YTH domain containing 1 (YTHDC1) in Sus scrofa

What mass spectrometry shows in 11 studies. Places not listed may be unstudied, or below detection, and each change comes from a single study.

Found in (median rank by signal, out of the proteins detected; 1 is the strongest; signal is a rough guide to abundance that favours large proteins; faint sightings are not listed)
pancreatic ductal organoids  #2300 of 8300 (1 study)
jejunum  #1800 of 3500 (1 study)
endometrium  #2400 of 5100 (1 study)
cecum  #2300 of 3500 (1 study)
lung  #2900 of 4600 (1 study)
longissimus dorsi muscle  #3300 of 5100 (1 study)
lung  #3600 of 6100 (1 study)
pancreas  #3800 of 6500 (2 studies, 3200 to 4500)
liver  #3600 of 5600 (1 study)
pituitary gland  #3900 of 6400 (1 study)
anterior pituitary cells  #4000 of 6400 (1 study)